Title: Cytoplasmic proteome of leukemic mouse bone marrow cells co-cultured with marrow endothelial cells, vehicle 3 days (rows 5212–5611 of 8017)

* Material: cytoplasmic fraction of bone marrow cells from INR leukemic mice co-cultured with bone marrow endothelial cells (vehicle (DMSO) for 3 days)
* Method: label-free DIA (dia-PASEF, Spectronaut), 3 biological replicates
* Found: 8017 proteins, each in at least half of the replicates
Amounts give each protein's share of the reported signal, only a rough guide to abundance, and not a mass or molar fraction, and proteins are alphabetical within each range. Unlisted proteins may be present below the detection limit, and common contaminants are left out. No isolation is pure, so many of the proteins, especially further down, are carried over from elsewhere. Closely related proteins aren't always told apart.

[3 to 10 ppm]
gene name,protein name
Abcd1,ATP-binding cassette sub-family D member 1
Acd,Adrenocortical dysplasia protein
Acot8,Acyl-coenzyme A thioesterase 8
Acox3,Peroxisomal acyl-coenzyme A oxidase 3
Actr8,Actin-related protein 8
Adat2,tRNA-specific adenosine deaminase 2
Adgre5,Adhesion G protein-coupled receptor E5
Adprm,Manganese-dependent ADP-ribose/CDP-alcohol diphosphatase
Aen,Apoptosis-enhancing nuclease
Afap1,Actin filament-associated protein 1
Afap1l2,Actin filament-associated protein 1-like 2
Aga,N(4)-(beta-N-acetylglucosaminyl)-L-asparaginase
Agps,"Alkyldihydroxyacetonephosphate synthase, peroxisomal"
Ak4,"Adenylate kinase 4, mitochondrial"
Akap8l,A-kinase anchor protein 8-like
Akirin1,Akirin-1
Aldh4a1,"Delta-1-pyrroline-5-carboxylate dehydrogenase, mitochondrial"
Aldh6a1,"Methylmalonate-semialdehyde/malonate-semialdehyde dehydrogenase [acylating], mitochondrial"
Alg5,Dolichyl-phosphate beta-glucosyltransferase
Alox5ap,Arachidonate 5-lipoxygenase-activating protein
Ankib1,Ankyrin repeat and IBR domain-containing protein 1
Ankrd46,Ankyrin repeat domain-containing protein 46
Antxr2,Anthrax toxin receptor 2
Ap3s2,AP-3 complex subunit sigma-2
Ap5m1,AP-5 complex subunit mu-1
Apobec1,C->U-editing enzyme APOBEC-1
Arhgap12,Rho GTPase-activating protein 12
Arhgap24,Rho GTPase-activating protein 24
Arhgef12,Rho guanine nucleotide exchange factor 12
Arid4a,AT-rich interactive domain-containing protein 4A
Arl6,ADP-ribosylation factor-like protein 6
Armc5,Armadillo repeat-containing protein 5
Armc7,Armadillo repeat-containing protein 7
Atg16l2,Protein Atg16l2
Atg9a,Autophagy-related protein 9A
Atp11b,Phospholipid-transporting ATPase IF
Atp6v0a2,V-type proton ATPase 116 kDa subunit a 2
Atp7a,Copper-transporting ATPase 1
Auh,"Methylglutaconyl-CoA hydratase, mitochondrial"
Aup1,Lipid droplet-regulating VLDL assembly factor AUP1
B1ARW8,Uncharacterized protein C1orf122 homolog
B3GNT2,"N-acetyllactosaminide beta-1,3-N-acetylglucosaminyltransferase 2"
Bcl2l1,Bcl-2-like protein 1
Bcl2l13,Bcl-2-like protein 13
Bcl9l,B-cell CLL/lymphoma 9-like protein
Bcor,BCL-6 corepressor
Bltp1,Bridge-like lipid transfer protein family member 1
Bpgm,Bisphosphoglycerate mutase
Brpf3,Bromodomain and PHD finger-containing protein 3
Cask,Peripheral plasma membrane protein CASK
Casp4,Caspase-4
Cbr4,3-oxoacyl-[acyl-carrier-protein] reductase
Ccdc186,Coiled-coil domain-containing protein 186
Ccdc51,Mitochondrial potassium channel
Ccnd2,G1/S-specific cyclin-D2
Ccne1,G1/S-specific cyclin-E1
Ccnl1,Cyclin-L1
Cd38,ADP-ribosyl cyclase/cyclic ADP-ribose hydrolase 1
Cd84,SLAM family member 5
Cdc20,Cell division cycle protein 20 homolog
Cdca3,Cell division cycle-associated protein 3
Cdca5,Sororin
Cdk16,Cyclin-dependent kinase 16
Cdyl,Chromodomain Y-like protein
Cep250,Centrosome-associated protein CEP250
Cep350,Centrosome-associated protein 350
Cep76,Centrosomal protein of 76 kDa
Chac2,Putative glutathione-specific gamma-glutamylcyclotransferase 2
Champ1,Chromosome alignment-maintaining phosphoprotein 1
Chtf8,Chromosome transmission fidelity protein 8 homolog
Cinp,Cyclin-dependent kinase 2-interacting protein
Cisd2,CDGSH iron-sulfur domain-containing protein 2
Clcn5,H(+)/Cl(-) exchange transporter 5
Clec16a,Protein CLEC16A
Clk2,Dual specificity protein kinase CLK2
Cntrl,Centriolin
Cox7a2,"Cytochrome c oxidase subunit 7A2, mitochondrial"
Cpeb4,Cytoplasmic polyadenylation element-binding protein 4
Cpt2,"Carnitine O-palmitoyltransferase 2, mitochondrial"
Crtap,Cartilage-associated protein
Cyp20a1,Cytochrome P450 20A1
Dars2,"Aspartate--tRNA ligase, mitochondrial"
Dclre1c,Protein artemis
Ddx50,ATP-dependent RNA helicase DDX50
Ddx52,Probable ATP-dependent RNA helicase DDX52
Def8,Differentially expressed in FDCP 8
Dennd1a,DENN domain-containing protein 1A
Dennd1c,DENN domain-containing protein 1C
Dhrs4,Dehydrogenase/reductase SDR family member 4
Dip2a,Disco-interacting protein 2 homolog A
Dmap1,DNA methyltransferase 1-associated protein 1
Dmtn,Dematin
Dnajb2,DnaJ homolog subfamily B member 2
Dnajb4,DnaJ homolog subfamily B member 4
Dnajc1,DnaJ homolog subfamily C member 1
Dop1a,Protein DOP1A
Dtl,Denticleless protein homolog
Dusp28,Dual specificity phosphatase 28
Dusp6,Dual specificity protein phosphatase 6
Dvl1,Segment polarity protein dishevelled homolog DVL-1
Eapp,E2F-associated phosphoprotein
Eci2,Enoyl-CoA delta isomerase 2
Eeig2,EEIG family member 2
Emd,Emerin
Epn2,Epsin-2
Erlin2,Erlin-2
Esrra,Steroid hormone receptor ERR1
Exoc6b,Exocyst complex component 6B
F11r,Junctional adhesion molecule A
Faap100,Fanconi anemia core complex-associated protein 100
Faap20,Fanconi anemia core complex-associated protein 20
Fabp4,"Fatty acid-binding protein, adipocyte"
Fam120b,Constitutive coactivator of peroxisome proliferator-activated receptor gamma
Fam177a1,Protein FAM177A1
Fam222b,Protein FAM222B
Fam234a,Protein FAM234A
Fam3a,Protein FAM3A
Fanca,Fanconi anemia group A protein homolog
Fancg,Fanconi anemia group G protein homolog
Fbrs,Probable fibrosin-1
Fbxl14,F-box/LRR-repeat protein 14
Fbxw8,F-box/WD repeat-containing protein 8
Fdx1,"Adrenodoxin, mitochondrial"
Fdxr,"NADPH:adrenodoxin oxidoreductase, mitochondrial"
Fggy,FGGY carbohydrate kinase domain-containing protein
Fhip1b,FHF complex subunit HOOK-interacting protein 1B
Foxo1,Forkhead box protein O1
Frmd4a,FERM domain-containing protein 4A
Fundc1,FUN14 domain-containing protein 1
Fyttd1,UAP56-interacting factor
Gbp6,Guanylate-binding protein 6
Gcat,"2-amino-3-ketobutyrate coenzyme A ligase, mitochondrial"
Gcsh,"Glycine cleavage system H protein, mitochondrial"
Gdpd1,Lysophospholipase D GDPD1
Ggta1,"N-acetyllactosaminide alpha-1,3-galactosyltransferase"
Gna15,Guanine nucleotide-binding protein subunit alpha-15
Golga4,Golgin subfamily A member 4
Gosr1,Golgi SNAP receptor complex member 1
Gpatch1,G patch domain-containing protein 1
Gstm5,Glutathione S-transferase Mu 5
Gtf2h3,General transcription factor IIH subunit 3
Gtf3c2,General transcription factor 3C polypeptide 2
H3-5/H3-3a,Histone H3.3C
Hax1,HCLS1-associated protein X-1
Hdac5,Histone deacetylase 5
Hdhd3,Haloacid dehalogenase-like hydrolase domain-containing protein 3
Hmg20b,SWI/SNF-related matrix-associated actin-dependent regulator of chromatin subfamily E member 1-related
Idnk,Probable gluconokinase
Ifnar2,Interferon alpha/beta receptor 2
Ing1,Inhibitor of growth protein 1
Intu,Protein inturned
Ip6k1,Inositol hexakisphosphate kinase 1
Ipcef1,Interactor protein for cytohesin exchange factors 1
Ipmk,Inositol polyphosphate multikinase
Irf7,Interferon regulatory factor 7
Itpr2,"Inositol 1,4,5-trisphosphate-gated calcium channel ITPR2"
Itprid2,Protein ITPRID2
Jam2,Junctional adhesion molecule B
Jarid2,Protein Jumonji
Jmjd1c,Probable JmjC domain-containing histone demethylation protein 2C
Jun,Transcription factor Jun
Jund,Transcription factor JunD
Kdm5a,Lysine-specific demethylase 5A
Khdc4,KH homology domain-containing protein 4
Khk,Ketohexokinase
Kif17,Kinesin-like protein KIF17
Klhl11,Kelch-like protein 11
Kri1,Protein KRI1 homolog
Kxd1,KxDL motif-containing protein 1
Lamtor1,Ragulator complex protein LAMTOR1
Lats1,Serine/threonine-protein kinase LATS1
Lilrb4a,Leukocyte immunoglobulin-like receptor subfamily B member 4A
Limd2,LIM domain-containing protein 2
Lin9,Protein lin-9 homolog
Lrrc32,Transforming growth factor beta activator LRRC32
Lyrm4,LYR motif-containing protein 4
Mad2l2,Mitotic spindle assembly checkpoint protein MAD2B
Map3k11,Mitogen-activated protein kinase kinase kinase 11
Map3k6,Mitogen-activated protein kinase kinase kinase 6
Map6,Microtubule-associated protein 6
Mapda,N6-Methyl-AMP deaminase
Mapre3,Microtubule-associated protein RP/EB family member 3
Mark4,MAP/microtubule affinity-regulating kinase 4
Mast2,Microtubule-associated serine/threonine-protein kinase 2
Mau2,MAU2 chromatid cohesion factor homolog
Mbd3,Methyl-CpG-binding domain protein 3
Mbip,MAP3K12-binding inhibitory protein 1
Mcam,Cell surface glycoprotein MUC18
Mcee,"Methylmalonyl-CoA epimerase, mitochondrial"
Mcpt8,Mast cell protease 8
Med12,Mediator of RNA polymerase II transcription subunit 12
Med21,Mediator of RNA polymerase II transcription subunit 21
Med26,Mediator of RNA polymerase II transcription subunit 26
Med31,Mediator of RNA polymerase II transcription subunit 31
Mettl21A,Protein N-lysine methyltransferase METTL21A
Mgat2,"Alpha-1,6-mannosyl-glycoprotein 2-beta-N-acetylglucosaminyltransferase"
Mindy2,Ubiquitin carboxyl-terminal hydrolase MINDY-2
Mink1,Misshapen-like kinase 1
Mis12,Protein MIS12 homolog
Mmrn2,Multimerin-2
Mpg,DNA-3-methyladenine glycosylase
Mpnd,MPN domain-containing protein
Mpo,Myeloperoxidase
Mrpl39,Large ribosomal subunit protein mL39
Mrpl45,Large ribosomal subunit protein mL45
Mrpl58,Large ribosomal subunit protein mL62
Mrps16,Small ribosomal subunit protein bS16m
Mrps26,Small ribosomal subunit protein mS26
Ms4a6c,Membrane-spanning 4-domains subfamily A member 6C
Mthfs,5-formyltetrahydrofolate cyclo-ligase
Mtmr4,"Phosphatidylinositol-3,5-bisphosphate 3-phosphatase MTMR4"
Mtx1,Metaxin-1
Mus81,Structure-specific endonuclease subunit MUS81
Mvb12b,Multivesicular body subunit 12B
Myct1,Myc target protein 1
Myl1,"Myosin light chain 1/3, skeletal muscle isoform"
N4bp2l1,NEDD4-binding protein 2-like 1
N4bp2l2,NEDD4-binding protein 2-like 2
Naa40,N-alpha-acetyltransferase 40
Nadk2,"NAD kinase 2, mitochondrial"
Naip6,Baculoviral IAP repeat-containing protein 1f
Nars2,Asparaginyl-tRNA synthetase
Natd1,Protein NATD1
Ncoa6,Nuclear receptor coactivator 6
Ncs1,Neuronal calcium sensor 1
Ndufa13,NADH dehydrogenase [ubiquinone] 1 alpha subcomplex subunit 13
Ndufa9,"NADH dehydrogenase [ubiquinone] 1 alpha subcomplex subunit 9, mitochondrial"
Ndufs4,"NADH dehydrogenase [ubiquinone] iron-sulfur protein 4, mitochondrial"
Nectin4,Nectin-4
Nedd9,Enhancer of filamentation 1
Nek4,Serine/threonine-protein kinase Nek4
Nkrf,NF-kappa-B-repressing factor
Nmrk1,Nicotinamide riboside kinase 1
Nop53,Ribosome biogenesis protein NOP53
Nr2f2,COUP transcription factor 2
Nsun5,28S rRNA (cytosine-C(5))-methyltransferase
Ntaq1,Protein N-terminal glutamine amidohydrolase
Nudt7,Peroxisomal coenzyme A diphosphatase NUDT7
Ogfod2,2-oxoglutarate and iron-dependent oxygenase domain-containing protein 2
Opa1,"Dynamin-like GTPase OPA1, mitochondrial"
Optn,Optineurin
Pard6b,Partitioning defective 6 homolog beta
Parvb,Beta-parvin
Pc,"Pyruvate carboxylase, mitochondrial"
Pclaf,PCNA-associated factor
Pcnt,Pericentrin
Pcyox1l,Prenylcysteine oxidase 1-like
Pdhx,"Pyruvate dehydrogenase protein X component, mitochondrial"
Pdk3,"[Pyruvate dehydrogenase (acetyl-transferring)] kinase isozyme 3, mitochondrial"
Pex13,Peroxisomal membrane protein PEX13
Phf20l1,PHD finger protein 20-like protein 1
Phip,PH-interacting protein
Pigu,GPI-anchor transamidase component PIGU
Pja1,E3 ubiquitin-protein ligase Praja-1
Plekha1,Pleckstrin homology domain-containing family A member 1
Pnpla8,Calcium-independent phospholipase A2-gamma
Poc5,Centrosomal protein POC5
Pofut2,GDP-fucose protein O-fucosyltransferase 2
Poglut3,Protein O-glucosyltransferase 3
Polr2j,DNA-directed RNA polymerase II subunit RPB11
Pou2f1,"POU domain, class 2, transcription factor 1"
Ppox,Protoporphyrinogen oxidase
Ppp2r5b,Serine/threonine-protein phosphatase 2A 56 kDa regulatory subunit beta isoform
Prdx4,Peroxiredoxin-4
Prkag2,5'-AMP-activated protein kinase subunit gamma-2
Psen1,Presenilin-1
Pstk,L-seryl-tRNA(Sec) kinase
Q5XFZ0,UPF0711 protein C18orf21 homolog
Q80WR5,UPF0688 protein C1orf174 homolog
Q8VCE4,Uncharacterized protein C9orf40 homolog
Q922M7,Ashwin
Rab22a,Ras-related protein Rab-22A
Rab3il1,Guanine nucleotide exchange factor for Rab-3A
Rad51b,DNA repair protein RAD51 homolog 2
Rad54b,DNA repair and recombination protein RAD54B
Rala,Ras-related protein Ral-A
Rassf9,Ras association domain-containing protein 9
Rbis,Ribosomal biogenesis factor
Rbm12b2,RNA-binding protein 12B-B
Rbm4,RNA-binding protein 4
Rc3h2,Roquin-2
Rcan1,Calcipressin-1
Rcbtb2,RCC1 and BTB domain-containing protein 2
Rcl1,RNA 3'-terminal phosphate cyclase-like protein
Rcn1,Reticulocalbin-1
Retreg2,Reticulophagy regulator 2
Rgs12,Regulator of G-protein signaling 12
Rgs3,Regulator of G-protein signaling 3
Rhbdf2,Inactive rhomboid protein 2
Rhoc,Rho-related GTP-binding protein RhoC
Rhof,Rho-related GTP-binding protein RhoF
Rin1,Ras and Rab interactor 1
Rmi2,RecQ-mediated genome instability protein 2
rp9,Retinitis pigmentosa 9 protein homolog
Rufy2,RUN and FYVE domain-containing protein 2
Samd1,Sterile alpha motif domain-containing protein 1
Sapcd2,Suppressor APC domain-containing protein 2
Sec14l2,SEC14-like protein 2
Senp8,Sentrin-specific protease 8
Sgip1,SH3-containing GRB2-like protein 3-interacting protein 1
Sgo1,Shugoshin 1
Sgpl1,Sphingosine-1-phosphate lyase 1
Sh3d19,SH3 domain-containing protein 19
Shpk,Sedoheptulokinase
Shroom4,Protein Shroom4
Sin3b,Paired amphipathic helix protein Sin3b
Sirpa,Tyrosine-protein phosphatase non-receptor type substrate 1
Ska3,SKA complex subunit 3
Slc12a4,Solute carrier family 12 member 4
Slc2a3,"Solute carrier family 2, facilitated glucose transporter member 3"
Slc39a6,Zinc transporter ZIP6
Slirp,"SRA stem-loop-interacting RNA-binding protein, mitochondrial"
Slmap,Sarcolemmal membrane-associated protein
Sltm,SAFB-like transcription modulator
Snip1,Smad nuclear-interacting protein 1
Snrnp25,U11/U12 small nuclear ribonucleoprotein 25 kDa protein
Snx18,Sorting nexin-18
Snx29,Sorting nexin-29
Sp3,Transcription factor Sp3
Spen,Msx2-interacting protein
Spryd4,SPRY domain-containing protein 4
Spryd7,SPRY domain-containing protein 7
Spsb2,SPRY domain-containing SOCS box protein 2
Sptlc2,Serine palmitoyltransferase 2
Sqor,"Sulfide:quinone oxidoreductase, mitochondrial"
Src,Proto-oncogene tyrosine-protein kinase Src
Srprb,Signal recognition particle receptor subunit beta
Srr,Serine racemase
Srrd,SRR1-like protein
Srxn1,Sulfiredoxin-1
Ss18,Protein SSXT
Ssh1,Protein phosphatase Slingshot homolog 1
Stim2,Stromal interaction molecule 2
Stt3b,Dolichyl-diphosphooligosaccharide--protein glycosyltransferase subunit STT3B
Stx17,Syntaxin-17
Suds3,Sin3 histone deacetylase corepressor complex component SDS3
Surf6,Surfeit locus protein 6
Syne3,Nesprin-3
Szt2,KICSTOR complex protein SZT2
Taf1c,TATA box-binding protein-associated factor RNA polymerase I subunit C
Taf2,Transcription initiation factor TFIID subunit 2
Tap1,Antigen peptide transporter 1
Tasor,Protein TASOR
Tasor2,Protein TASOR 2
Tbp,TATA-box-binding protein
Tcn2,Transcobalamin-2
Tf,Serotransferrin
Tgfb1,Transforming growth factor beta-1 proprotein
Tie1,Tyrosine-protein kinase receptor Tie-1
Timm44,Mitochondrial import inner membrane translocase subunit TIM44
Tmem109,Voltage-gated monoatomic cation channel TMEM109
Tmx1,Thioredoxin-related transmembrane protein 1
Tnfaip3,Tumor necrosis factor alpha-induced protein 3
Tnip2,TNFAIP3-interacting protein 2
Tnrc6c,Trinucleotide repeat-containing gene 6C protein
Tns2,Tensin-2
Tor1a,Torsin-1A
Tor1aip1,Torsin-1A-interacting protein 1
Tprg1l,Tumor protein p63-regulated gene 1-like protein
Trem3,Triggering receptor expressed on myeloid cells 3
Triap1,TP53-regulated inhibitor of apoptosis 1
Trim41,E3 ubiquitin-protein ligase TRIM41
Trmo,tRNA (adenine(37)-N6)-methyltransferase
Trnau1ap,tRNA selenocysteine 1-associated protein 1
Trps1,Zinc finger transcription factor Trps1
Tsc22d2,TSC22 domain family protein 2
Tsfm,"Elongation factor Ts, mitochondrial"
Tspyl4,Testis-specific Y-encoded-like protein 4
Tst,Thiosulfate sulfurtransferase
Ttc39c,Tetratricopeptide repeat protein 39C
Ttyh3,Protein tweety homolog 3
Txn2,"Thioredoxin, mitochondrial"
Txnrd2,"Thioredoxin reductase 2, mitochondrial"
Tyw3,tRNA wybutosine-synthesizing protein 3 homolog
Ublcp1,Ubiquitin-like domain-containing CTD phosphatase 1
Ubxn4,UBX domain-containing protein 4
Usp11,Ubiquitin carboxyl-terminal hydrolase 11
Usp3,Ubiquitin carboxyl-terminal hydrolase 3
Utp3,Something about silencing protein 10
Vma21,Vacuolar ATPase assembly integral membrane protein Vma21
Vsir,V-type immunoglobulin domain-containing suppressor of T-cell activation
Wdcp,WD repeat and coiled-coil-containing protein
Wdr24,GATOR2 complex protein WDR24
Wdr41,WD repeat-containing protein 41
Wdr62,WD repeat-containing protein 62
Wdr89,WD repeat-containing protein 89
Xpnpep3,Xaa-Pro aminopeptidase 3
Yap1,Transcriptional coactivator YAP1
Yif1b,Protein YIF1B
Ythdc1,YTH domain-containing protein 1
Zbp1,Z-DNA-binding protein 1
Zc2hc1a,Zinc finger C2HC domain-containing protein 1A
Zcchc2,Zinc finger CCHC domain-containing protein 2
Zdhhc20,Palmitoyltransferase ZDHHC20
Zfand1,AN1-type zinc finger protein 1
Zfp36,mRNA decay activator protein ZFP36
Zfpl1,Zinc finger protein-like 1
Zfyve16,Zinc finger FYVE domain-containing protein 16
Zfyve26,Zinc finger FYVE domain-containing protein 26
Znf451,E3 SUMO-protein ligase ZNF451